**LOC107051274 (Ig-like domain-containing protein), Gallus gallus**

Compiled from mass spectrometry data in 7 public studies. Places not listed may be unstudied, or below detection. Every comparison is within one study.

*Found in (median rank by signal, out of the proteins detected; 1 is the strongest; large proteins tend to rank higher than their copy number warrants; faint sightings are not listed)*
egg yolk	rank 5 of 58 (1 study)
blood plasma	rank 18 of 160 (1 study)
midbrain	rank 170 of 5800 (1 study)
breast muscle	rank 220 of 1300 (1 study)
bursa of Fabricius (Gallus gallus with Reticuloendotheliosis virus)	rank 1800 of 5600 (1 study)

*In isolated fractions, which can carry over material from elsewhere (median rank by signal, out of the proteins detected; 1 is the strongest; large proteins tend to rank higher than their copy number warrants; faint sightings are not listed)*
egg yolk, extracellular vesicles	rank 8 of 290 (2 studies, 7 to 8)